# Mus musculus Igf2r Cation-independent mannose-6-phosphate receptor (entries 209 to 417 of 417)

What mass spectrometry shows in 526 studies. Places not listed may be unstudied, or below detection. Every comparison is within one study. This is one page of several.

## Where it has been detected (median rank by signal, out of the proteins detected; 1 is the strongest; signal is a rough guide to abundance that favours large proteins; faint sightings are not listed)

- Paneth cells (Mus musculus with Salmonella enterica) [#2500 of 4600 (1 study)]
- circle of Willis [#2300 of 4000 (1 study)]
- CD4+ T cells [#3100 of 7100 (7 studies, 770 to 3900)]
- pelvis [#3000 of 6100 (1 study)]
- Paneth cells [#2600 of 4600 (1 study)]
- prefrontal cortex [#3000 of 6200 (3 studies, 2900 to 3400)]
- sperm [#2700 of 4700 (2 studies, 2400 to 2900)]
- forearm bone [#3100 of 6400 (1 study)]
- femur [#3100 of 6200 (1 study)]
- dentate gyrus [#2700 of 4700 (1 study)]
- lung neutrophils [#2500 of 4000 (2 studies, 2400 to 2600)]
- lineage-negative bone marrow cells [#2500 of 4000 (1 study)]
- cecum [#2600 of 4200 (1 study)]
- mammary xenograft tumor (Homo sapiens with Mus musculus) [#3700 of 8100 (1 study)]
- small cell lung cancer cells [#3100 of 5700 (1 study)]
- iKras PDAC cells [#2900 of 5100 (1 study)]
- peritoneal mast cells [#2900 of 4700 (1 study)]
- paw skin [#3500 of 6900 (2 studies, 3300 to 3800)]
- bone marrow pro/pre-B cells [#2900 of 4200 (1 study)]
- cerebral cortex [#3800 of 6800 (5 studies, 1800 to 4700)]
- cerebellum [#3700 of 6200 (2 studies, 2800 to 4600)]
- retina [#4200 of 7300 (1 study)]
- blood myeloid cells [#3900 of 6000 (1 study)]
- peritoneal macrophages [#4200 of 6800 (1 study)]
- spinal cord [#4300 of 6900 (1 study)]
- splenic red pulp macrophages [#4200 of 6400 (1 study)]
- round spermatids [#4400 of 7000 (1 study)]
- blood progenitor cells [#5000 of 8300 (1 study)]

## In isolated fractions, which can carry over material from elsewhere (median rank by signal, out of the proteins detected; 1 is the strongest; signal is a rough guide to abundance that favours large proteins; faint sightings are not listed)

- COPI vesicles [#3 of 560 (1 study)]
- embryonic stem cells, cell surface [#9 of 1000 (1 study)]
- placenta, extracellular vesicles [#39 of 1200 (1 study)]
- embryonic fibroblasts, membranes [#97 of 3700 (1 study)]
- bone marrow-derived macrophages, phagosomes [#94 of 2100 (1 study)]
- embryonic fibroblasts, cell surface [#49 of 570 (1 study)]
- RAW264.7 cells, phagosomes [#120 of 2800 (1 study)]
- MC3T3-E1 cells, matrix vesicles [#100 of 1600 (1 study)]
- primary myoblasts, cytoplasm [#180 of 3800 (1 study)]
- neocortex, polysomes [#140 of 2000 (1 study)]
- B16-F10 cells, extracellular vesicles [#130 of 1500 (1 study)]
- kidney, integral membranes [#140 of 1700 (1 study)]
- lung, extracellular vesicles [#190 of 2600 (1 study)]
- urinary bladder, integral membranes [#160 of 1800 (1 study)]
- pancreas, soluble fraction [#250 of 4000 (1 study)]
- B16-F1 cells, extracellular vesicles [#170 of 1500 (1 study)]
- intestine, integral membranes [#190 of 1900 (1 study)]
- B16-F1R2 cells, extracellular vesicles [#180 of 1500 (1 study)]
- adipocytes, extracellular vesicles [#200 of 1800 (1 study)]
- neocortex, 80S ribosomes [#240 of 2200 (1 study)]
- T-cell blasts, exosomes [#330 of 3100 (1 study)]
- dermal microvascular endothelial cells, extracellular vesicles [#350 of 3300 (1 study)]
- bone marrow-derived dendritic cells, phagosomes [#290 of 2300 (1 study)]
- macrophages, ribosomes [#240 of 1400 (1 study)]
- RAW264.7 osteoclast-like cells, extracellular vesicles [#160 of 610 (1 study)]
- T-cell blasts, T-cell immunological synaptosomes [#380 of 3300 (1 study)]
- heart, membranes [#480 of 4900 (1 study)]
- MIN6 cells, extracellular vesicles [#270 of 1100 (1 study)]
- embryonic fibroblasts, chromatin gradient fraction 4 [#390 of 1900 (1 study)]
- 9091 pancreatic cancer cells, culture medium [#470 of 2700 (1 study)]
- GT1-7 cells, light organelle pellet [#550 of 3500 (1 study)]
- mesothelial cells, membranes [#740 of 6000 (1 study)]
- GT1-7 cells, mitochondria [#630 of 3400 (1 study)]
- pancreatic cancer cells, culture medium [#590 of 2800 (1 study)]
- brain, extracellular vesicles [#620 of 2900 (2 studies, 430 to 800)]
- heart left ventricle, soluble fraction [#730 of 3800 (1 study)]
- iKras PDAC cells, RNA-bound proteins (OOPS interface) [#620 of 2600 (1 study)]
- 8661 pancreatic cancer cells, culture medium [#630 of 2600 (1 study)]
- embryonic fibroblasts, chromatin gradient fraction 2 [#540 of 1900 (1 study)]
- spleen, integral membranes [#600 of 2200 (1 study)]
- hepatic stellate cells, membranes [#800 of 3900 (1 study)]
- brain, membranes [#820 of 3900 (1 study)]
- SCLC cells, extracellular vesicles [#640 of 2300 (1 study)]
- gonadal white adipocytes, culture medium [#1300 of 6900 (1 study)]
- brain endothelial cells, extracellular vesicles [#1100 of 4900 (1 study)]
- frontal cortex, synaptosomes [#880 of 3000 (1 study)]
- bone marrow neutrophils, neutrophil extracellular traps (Mus musculus with SFTS virus) [#1100 of 4200 (1 study)]
- stem cells, chromatin [#1200 of 4600 (1 study)]
- C2C12 cells, nucleus [#1500 of 5800 (1 study)]
- C2C12 cells, cytoplasm [#1800 of 6900 (1 study)]
- cerebral cortex, synaptoneurosomes [#2500 of 8600 (1 study)]

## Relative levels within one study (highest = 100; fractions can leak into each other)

- podocytes 100, mesangial cells 43, glomerular endothelial cells 42
- kidney 100, liver 61, brain 44
- lung 100, thymus 81, kidney 63, spleen 34
- morula 100, blastocyst 99, 8-cell embryo 64, 4-cell embryo 31, down to late 2-cell embryo 22
- BV-2 cells 100, cultured microglia 23, microglia 1
- kidney 100, liver 62, brain 49
- subcutaneous white adipose tissue 100, gonadal adipose tissue 90, stomach 90, kidney 81, down to small intestine 41
- dorsal root ganglion 100, paw skin 37, sciatic nerve 33, dorsal spinal cord 20
- fractions of 4T1 cells: motile vesicles 100, 2800 g pellet 97, large extracellular vesicles 26, blebbisomes 15, down to small extracellular vesicles 12

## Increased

- 8-cell embryo vs 4-cell embryo, in mouse oocytes and preimplantation embryos: 2.1× (n=3)
- LPS + IL-4 stimulation vs naive, in primary B cells from mouse lymph nodes, activated in culture: 1.6× (n=3)
- activated vs naive, in primary B cells from mouse lymph nodes: 2.2× (n=3)
- TLR9 ligand added vs none, in wild-type B cells stimulated with anti-IgM and anti-CD40, in splenic CD23+ B cells from mice, purified and stimulated in vitro: 2.2× (n=4)
- TLR9 ligand added vs none, in Rock1 knockout B cells stimulated with anti-IgM and anti-CD40, in splenic CD23+ B cells from mice, purified and stimulated in vitro: 2.2× (n=4)
- anti-CD40 (40 h) vs naive, in B cells purified from lymph nodes of adult C57BL/6 mice: 1.5× (n=3)
- anti-CD40 + IL-4 (40 h) vs naive, in B cells purified from lymph nodes of adult C57BL/6 mice: 3× (n=3)
- anti-IgM (40 h) vs naive, in B cells purified from lymph nodes of adult C57BL/6 mice: 1.9× (n=3)
- anti-IgM + anti-CD40 (40 h) vs naive, in B cells purified from lymph nodes of adult C57BL/6 mice: 1.9× (n=3); this study has 2 more such comparisons
- blastocyst vs full-grown oocyte, in blastocysts from C57BL/6J female x PWK/PhJ male mice, cultured in vitro from 8-cell embryos vs full-grown oocytes of C57BL/6J female mice: 2.5× (n=2)
- mTOR inhibitor (5 days) vs normal E4.5, in single pre-implantation mouse embryos: 1.8× (n=4)
- high-fat diet vs normal chow diet, in interscapular brown adipose tissue of mice: 1.3× (n=4)
- Zbed6 knockout vs wild type, in C2C12 mouse myoblast cells: 5.3×
- T-cadherin siRNA vs control siRNA, in C2C12 mouse myotubes: 1.6× (n=4)
- CD3/CD28 activation for 48 h vs non-stimulated, empty vector, in primary CD4+ T cells from mice transduced with an empty vector: 1.5× (n=4)
- mTOR inhibitor (48 h) vs untreated, in mouse E14 embryonic stem cells: 1.7× (n=3)
- Bud23 knockout (Mck-Cre) vs Cre-negative littermate control, in hearts of 26-day-old Bud23 fl/fl mice: 3.7× (n=3)
- high-fat diet-induced obesity vs chow-fed control, in inguinal white adipose tissue of adult male C57BL/6J mice: 1.8× (n=5)
- ethanol vs untreated, in wild-type cells, in mouse kidney medullary (KM) cells: quantified only in WT EtOH (n=3)
- Slc33a1 knockout with empty vector vs Slc33a1 cDNA add-back, in Slc33a1 knockout KPK mouse lung cancer cells: 1.3× (n=3)
- Slc6a6 (TauT) knockout vs wild type, in Lin-negative leukemia stem cells sorted from spleens of leukemic mice: 2.4× (n=5)
- MYC-driven hepatocellular carcinoma (MYC on) vs normal liver (MYC off), in liver of LAP-tTA/tetO-MYC mice: 3.4× (n=9)
- hepatocyte Tsc1 knockout with RagA GTP vs wild type, in livers of adult female mice after 24 h fasting: 1.4× (n=4)
- liver-specific Lonp1 knockout vs wild type, in liver of mice: 2× (n=3)
- hepatocyte-specific Atg7 knockout vs control, in cytoplasmic fraction of livers from 3-month-old C57BL/6 mice: 3.1×
- hepatocyte Atg7 knockout with p62 S351A vs control, in cytoplasmic fraction of livers from 3-month-old C57BL/6 mice: 2.4×
- bleomycin vs saline, in Vcan heterozygous mice, in lung tissue of mice: 3.2× (n=3)
- Ba-EVs (periodontitis model) vs control EVs, in extracellular vesicles from mouse macrophage cultures: 1.6× (n=3)
- IgE and IL-33 vs untreated, in cultured primary mouse mast cells: 1.6× (n=4)
- IL-4 and IL-33 vs untreated, in cultured primary mouse mast cells: 1.7× (n=4)
- IgE, IL-4 and IL-33 vs untreated, in cultured primary mouse mast cells: 2.3× (n=4)
- osmotic stress (sucrose 450 mosm/L, 24 h) vs control medium, both mock transfected, in mouse embryonic fibroblast (MEF) cells: 3.4× (n=5)
- osmotic stress (sucrose 450 mosm/L, 24 h) vs control medium, both Bpgm knockdown, in mouse embryonic fibroblast (MEF) cells: 3.3× (n=5)
- postnatal day 21 vs day 15, in oocytes isolated from mouse ovaries: 1.5× (n=6)
- RANKL vs no RANKL, both with M-CSF and arginine, in preosteoclasts derived from mouse bone marrow cells cultured with M-CSF: 1.8× (n=4)
- DMXAA (4 h) vs DMSO, in serum-free conditioned medium of mouse RAW264.7 macrophage cells: 1.8× (n=3)
- embryonic day 13.5 vs embryonic day 12.5, in laser-capture microdissected tail tendon bundles of C57BL/6 mouse embryos: 2.5× (n=3)
- embryonic day 14.5 vs embryonic day 12.5, in laser-capture microdissected tail tendon bundles of C57BL/6 mouse embryos: 3.5× (n=3)

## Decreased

- Lactobacillus reuteri lysate vs untreated, day 8 of differentiation, in 3T3-L1 adipocytes differentiated in culture: 1.9× (n=4)
- 12 days after Trypanosoma brucei brucei infection vs before infection, in haptoglobin-knockout mice, in blood plasma of haptoglobin-knockout mice: 2.3× (n=3)
- adenine-induced chronic kidney disease vs control diet, both vehicle-treated, in blood serum of adult male C57BL/6JCrl mice: 1.8× (n=5)
- LPS (10 ng/ml, 24 h) vs untreated, in bone marrow-derived macrophages differentiated in vitro with M-CSF from C57BL/6J mice: 1.8× (n=4)
- 4 weeks vs 1 week of age, in brain of C57BL/6J mice: 1.8× (n=9)
- DSS colitis day 80 vs healthy, in decellularized extracellular matrix of colon from mice: 11× (n=5)
- Usp30 knockout vs wild type, IL-2 maintained, in in vitro activated cytotoxic T lymphocytes from mouse, maintained in IL-2: 1.6× (n=4)
- Usp30 knockout vs wild type, both restimulated with anti-CD3 for 4.5 h, in in vitro activated cytotoxic T lymphocytes from mouse, maintained in IL-2: 1.5× (n=4)
- day 3 vs day 0 of reprogramming, CYLD-deficient, in mouse embryonic fibroblasts and early iPSC colonies during reprogramming with Yamanaka factors: 1.6× (n=3)
- 0.5 mM glyoxal (24 h) vs untreated, in SV40-immortalized mouse embryonic fibroblasts: 1.5× (n=4)
- Wdr7 knockout vs control sgRNA, in post-nuclear supernatant of doxycycline-induced Cas9 mouse embryonic fibroblasts: 1.6× (n=4)
- 24 h of epiblast-like cell induction vs untreated, in mouse embryonic stem cells (E14TG2a) differentiated towards epiblast-like cells: 1.8× (n=4)
- 48 h of epiblast-like cell induction vs untreated, in mouse embryonic stem cells (E14TG2a) differentiated towards epiblast-like cells: 1.8× (n=4)
- 72 h of epiblast-like cell induction vs untreated, in mouse embryonic stem cells (E14TG2a) differentiated towards epiblast-like cells: 1.6× (n=4)
- 4 weeks high-fat diet then 4 weeks chow vs 8 weeks regular chow, in epididymal visceral white adipose tissue of mice: 5.1× (n=5)
- 48 h vs 0 h, in mouse embryonic stem cell-derived gastruloids: 2× (n=3)
- 120 h vs 0 h, in mouse embryonic stem cell-derived gastruloids: 2.1× (n=3)
- Kdm5b knockout pool vs wild type, in immortalized adult-derived mouse microglial (IMG) cells: 1.8× (n=3)
- Kdm5b knockout pool vs wild type, both untreated, in immortalized adult-derived mouse microglial (IMG) cells: 1.9× (n=3)
- Kdm5b knockout pool vs wild type, both with 50 mM ethanol for 24 h, in immortalized adult-derived mouse microglial (IMG) cells: 2× (n=3)
- Kdm5b knockout pool vs wild type, both with interleukin-4 for 24 h, in immortalized adult-derived mouse microglial (IMG) cells: 2× (n=3)
- Kdm5b knockout pool vs wild type, both with LPS for 24 h, in immortalized adult-derived mouse microglial (IMG) cells: 1.6× (n=3)
- Foxn1 overexpression vs GFP control, both in hypoxia, in cultured mouse keratinocytes co-cultured with dermal fibroblasts: 1.5×
- 4 weeks vs 1 week of age, in kidney of C57BL/6J mice: 1.7× (n=10)
- postnatal day 30 vs postnatal day 1, wild type, in whole lenses of postnatal day 30 C57BL/6J mice vs whole lenses of postnatal day 1 C57BL/6J mice: 1.6× (n=3)
- 4 weeks vs 1 week of age, in liver of C57BL/6J mice: 2.8× (n=10)
- Suox knockout vs wild type, in liver of mice: 2.1× (n=5)
- p62 T352A knock-in vs p62 wild type, both with hepatocyte Atg7 knockout, in cytoplasmic fraction of livers from 3-month-old C57BL/6 mice: 1.8×
- Neisseria OMVs (50 µg/mL, 24 h) vs PBS, in mouse macrophages in culture: 3.4× (n=3)
- LPS (100 ng/ml, 24 h) vs untrained, in macrophages differentiated in culture from mouse Hoxb8 progenitors with M-CSF: 1.5× (n=4)
- poly(I:C) (10 µg/ml, 24 h) vs untrained, in macrophages differentiated in culture from mouse Hoxb8 progenitors with M-CSF: 1.6× (n=4)
- day 21 vs day 7 of osteogenic differentiation, in matrix vesicles isolated from extracellular matrix of MC3T3-E1 mouse osteoblast cultures: 1.4× (n=3)
- 8F mini-oocytes (day 21) vs in vivo fully grown oocytes, in oocyte-like cells (mini-oocytes) induced in culture from mouse embryonic stem cells vs fully grown oocytes collected from ovaries of mice: 1.9× (n=3)
- CpG vs mock, in MutuDC dendritic cell line from mouse: 2.4× (n=3)
- E15.5 vs E14, in neocortex lysate of CD-1 mice: 1.7× (n=3)
- postnatal day 5 vs day 2, in oocytes isolated from mouse ovaries: 4× (n=6)
- BB94 vs DMSO, in conditioned medium of cultured pancreatic cancer cells derived from KPCP mouse tumors: 2.1× (n=3)
- beta-cell Vps41 knockout vs floxed control, in pancreatic islets of female mice: 2.1× (n=3)
- 24 h 2D culture of primary hepatocytes vs whole liver, in primary hepatocytes isolated from liver of adult male C57BL/6NTac mice and 2D-cultured vs liver of adult male C57BL/6NTac mice: 2.3× (n=8)
- 14-week-old vs 4-week-old females, in sciatic nerve of C57BL/6J mice: 1.6× (n=3)
- 4 weeks vs 1 week of age, in spleen of C57BL/6J mice: 1.6× (n=10)

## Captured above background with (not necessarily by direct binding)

- TurboID-expressing cells vs untransduced cells, both with biotin and PBS, in streptavidin pull-downs of biotinylated proteins from BV-2 mouse microglia expressing TurboID alone vs streptavidin pull-downs of biotinylated proteins from untransduced BV-2 mouse microglia: 12× (n=3)
- Twinkle-K320E-APEX2 vs empty vector, in APEX2 proximity-labelling streptavidin pull-downs from mouse C2C12 myoblasts: quantified only in K320E-APEX2 (n=3)
- TGOLN BioID pull-down vs luciferase BioID control, in BioID streptavidin pull-downs from cultured mouse cortical neurons: 2.2× (n=3)
- TurboID pull-down vs general negative control, in TurboID streptavidin pull-downs from mouse embryonic fibroblast cells: 2.1× (n=5)
- cilia-targeted BioID2 vs BioID2 alone, both wild type, in streptavidin pull-downs from biotin-labelled mouse IMCD3 cells: 2.2× (n=6, technical repeats)
- cilia-targeted BioID2 vs BioID2 alone, in Dlg1 knockout cells, in streptavidin pull-downs from mouse IMCD3 cells expressing BioID2 fusion constructs: 2.6× (n=6, technical repeats)
- hydroxylamine-treated vs no-hydroxylamine control, untreated cells, in acyl-biotin exchange pull-downs from immortalized mouse bone marrow-derived macrophages: 9.8× (n=3)
- hydroxylamine-treated vs no-hydroxylamine control, LPS-stimulated cells, in acyl-biotin exchange pull-downs from immortalized mouse bone marrow-derived macrophages: 11× (n=3)
- LysoTag (L+) lysosome IP vs control (L-) IP, in lysosome immunoprecipitates from liver of adult mice: 39× (n=3)

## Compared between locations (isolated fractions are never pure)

- MoVes vs small EVs, in extracellular vesicles from mouse 4T1 breast cancer cells: 9.6× higher (n=3)
- MoVes vs large EVs, in extracellular vesicles from mouse 4T1 breast cancer cells: 3.2× higher (n=3)
- brain capillary fraction vs whole brain lysate, in Mus musculus: 4× higher (n=4)
- isolated brain endothelial cells vs full brain tissue, in Mus musculus: 4.4× higher (n=4)
- cTECs vs mTECs, in Mus musculus: 1.6× lower (n=3)
- dorsal spinal cord vs dorsal root ganglia, in Mus musculus: 4.9× lower (n=6)
- kidney vs brain, in Mus musculus: 2.3× higher (n=2)
- kidney vs brain, in Mus musculus: 2× higher (n=2)
- kidney vs liver, ZT4, in Mus musculus nuclear extract: 1.7× higher (n=3)
- kidney vs liver, ZT7, in Mus musculus nuclear extract: 2× higher (n=3)
- kidney vs liver, ZT10, in Mus musculus nuclear extract: 1.8× higher (n=3)
- liver vs brain, in Mus musculus: 1.4× higher (n=2)
- lung vs liver, ZT7, in Mus musculus nuclear extract: 2.1× higher (n=3)
- podocytes vs endothelial cells, in Mus musculus: 2.2× higher (n=5)
- epithelial cell-enriched fraction vs whole jejunum tissue, in Mus musculus: 1.9× higher (n=9)
- TIS vs parental cell lysate, in Mus musculus T-cell blasts: 15× higher (n=3)
- exosomes vs parental cell lysate, in Mus musculus T-cell blasts: 32× higher (n=3)
- TIS vs parental cell lysate, in Mus musculus T-cell blasts: 21× higher (n=3)
- exosomes vs parental cell lysate, in Mus musculus T-cell blasts: 6.6× higher (n=3)
- CD8+ vs CD4+ T-cell blast lysate, in Mus musculus T-cell blasts: 2.3× higher (n=3)
- thymus vs spleen, in Mus musculus: 2× higher (n=3)

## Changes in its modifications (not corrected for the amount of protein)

- S2393 phosphorylation (Q07113): 4OHT induction of cRAF-ErT2 (2 h) vs non-induced, both with DMSO, in Erk1-knockout, Erk2-null mouse embryonic stem cells expressing analogue-sensitive Erk2 Q103A and inducible cRAF-ErT2: 1.6× higher (n=3)
- S2393 phosphorylation (Q07113): 1-NM-PP1 vs DMSO pretreatment, both with 4OHT induction, in Erk1-knockout, Erk2-null mouse embryonic stem cells expressing analogue-sensitive Erk2 Q103A and inducible cRAF-ErT2: 1.5× lower (n=3)
- S2401 phosphorylation (Q07113): TrkC D240A;D242A knock-in vs wild type, in cortex of 4-6 week-old mice: 1.7× lower (n=4)
- S2401 phosphorylation (Q07113): 9 µM SP600125 (24 h) vs vehicle, in immortalised PER2::LUC mouse embryonic fibroblasts: 1.9× higher (n=4)
- S2401 phosphorylation (Q07113): Fgfr2 lacking exon 18 vs full-length Fgfr2, in mouse NMuMG mammary epithelial cells stably expressing the indicated construct: quantified only in Fgfr2-dE18 (n=4)
- S2401 phosphorylation (Q07113): Fgfr2 lacking exon 18 fused to Bicc1 vs full-length Fgfr2 fused to Bicc1, in mouse NMuMG mammary epithelial cells stably expressing the indicated construct: 1.8× higher (n=3)
- S2471 phosphorylation (Q07113): Dp1Tyb (three Dyrk1a copies) vs Dp1Tyb with Dyrk1a reduced to two copies, in embryonic hearts of E13.5 mice: 1.7× lower (n=5)
- S2471 phosphorylation (Q07113): 4OHT induction of cRAF-ErT2 (2 h) vs non-induced, both with DMSO, in Erk1-knockout, Erk2-null mouse embryonic stem cells expressing analogue-sensitive Erk2 Q103A and inducible cRAF-ErT2: 5.1× higher (n=3)
- S2471 phosphorylation (Q07113): 1-NM-PP1 vs DMSO pretreatment, both with 4OHT induction, in Erk1-knockout, Erk2-null mouse embryonic stem cells expressing analogue-sensitive Erk2 Q103A and inducible cRAF-ErT2: 3.4× lower (n=3)
- S2476 phosphorylation (Q07113): 4OHT induction of cRAF-ErT2 (2 h) vs non-induced, both with DMSO, in Erk1-knockout, Erk2-null mouse embryonic stem cells expressing analogue-sensitive Erk2 Q103A and inducible cRAF-ErT2: 2.9× higher (n=3)
- S2476 phosphorylation (Q07113): 1-NM-PP1 vs DMSO pretreatment, both with 4OHT induction, in Erk1-knockout, Erk2-null mouse embryonic stem cells expressing analogue-sensitive Erk2 Q103A and inducible cRAF-ErT2: 2.3× lower (n=3)
- S2476 phosphorylation (Q07113): Fgfr2 lacking exon 18 fused to Bicc1 vs full-length Fgfr2 fused to Bicc1, in mouse NMuMG mammary epithelial cells stably expressing the indicated construct: 1.9× higher (n=3)